TG O-16:1_22:3_22:4

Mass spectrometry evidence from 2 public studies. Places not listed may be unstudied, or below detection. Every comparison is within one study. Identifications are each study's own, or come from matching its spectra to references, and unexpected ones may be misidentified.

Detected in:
* testis (Mus musculus) — 1 study
* mPDAC1 cells (Mus musculus) — 1 study
* pancreatic cancer cells (Mus musculus) — 1 study

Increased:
* arginine supplementation (1.149 mM) vs none, in TIFM with lipid-replete serum, in KrasG12D; Trp53-null mouse pancreatic ductal adenocarcinoma cells (mPDAC1) cultured in TIFM supplemented with 1.149 mM arginine vs KrasG12D; Trp53-null mouse pancreatic ductal adenocarcinoma cells (mPDAC1) cultured in TIFM: 3.3× (n=3)

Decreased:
* lipid-depleted vs lipid-replete serum, in RPMI, in KrasG12D; Trp53-null mouse pancreatic ductal adenocarcinoma cells (mPDAC1) cultured in RPMI-1640: 3.7× (n=3)
* lipid-depleted vs lipid-replete serum, in TIFM, in KrasG12D; Trp53-null mouse pancreatic ductal adenocarcinoma cells (mPDAC1) cultured in TIFM: 6.3× (n=3)
* lipid-depleted vs lipid-replete serum, in TIFM + arginine, in KrasG12D; Trp53-null mouse pancreatic ductal adenocarcinoma cells (mPDAC1) cultured in TIFM supplemented with 1.149 mM arginine: 1.7× (n=3)